Rhou (Rho-related GTP-binding protein RhoU) in Mus musculus

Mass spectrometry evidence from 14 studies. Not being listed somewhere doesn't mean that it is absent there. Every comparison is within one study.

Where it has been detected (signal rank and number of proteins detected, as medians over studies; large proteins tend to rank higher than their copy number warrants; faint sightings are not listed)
* primary neurons [rank 2400 of 9200 (1 study)]
* urine [rank 1100 of 2000 (1 study)]
* E0771 cells [rank 2200 of 6000 (1 study)]
* ML-1 cells [rank 2900 of 7000 (1 study)]
* brain [rank 4000 of 9900 (1 study)]
* NIH-3T3 cells [rank 3800 of 6800 (1 study)]

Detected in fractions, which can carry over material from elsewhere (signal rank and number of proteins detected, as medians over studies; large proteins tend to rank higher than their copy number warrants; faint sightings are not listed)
* B16-F1R2 cells, extracellular vesicles [rank 170 of 1500 (1 study)]
* B16-F1 cells, extracellular vesicles [rank 250 of 1500 (1 study)]
* B16-F10 cells, extracellular vesicles [rank 370 of 1500 (1 study)]

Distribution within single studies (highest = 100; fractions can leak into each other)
* fractions of 4T1 cells: small extracellular vesicles 100, motile vesicles 34, blebbisomes 20, large extracellular vesicles 17, down to 2800 g pellet 9

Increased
* 6-AN/Cys@ZIF-8 (24 h) vs untreated, in mouse Hepa1-6 hepatoma cells: 1.5× (n=4)
* cerulein-induced acute pancreatitis vs sham, in pancreas of mice: 1.9× (n=6)
* proximal tubule megalin deletion vs Cre-negative control, before cardiac arrest and CPR, in 24 h urine collections from adult LRP2(fl/fl);apoE-Cre mice: 29× (n=2)

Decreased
* wild-type C. rodentium-attached cells (6 dpi) vs uninfected, in EpCAM+ colonic epithelial cells sorted from distal colon of C57BL/6 mice: 1.5× (n=3)
* CRM12 C. rodentium-attached cells (6 dpi) vs uninfected, in EpCAM+ colonic epithelial cells sorted from distal colon of C57BL/6 mice: 1.9× (n=3)
* Lrrc58 siRNA B vs scramble siRNA, in primary hepatocytes isolated from mouse liver, cultured: 1.4× (n=5)

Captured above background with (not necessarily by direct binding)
* APEX2-CDK3 proximity labeling vs control AAV, in biotin-phenol proximity-labeled streptavidin pull-downs from AAV-infected primary mouse cortical neurons: quantified only in APEX2-CDK3 (n=3)
* TMEM192-3xHA anti-HA LysoIP vs untagged background, cells without human APOE, in anti-HA lysosome immunoprecipitates from mouse Neuro-2a neuroblastoma cells: 6.5× (n=3)

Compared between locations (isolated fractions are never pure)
* MoVes vs small EVs, in extracellular vesicles from mouse 4T1 breast cancer cells: 2.4× lower (n=3)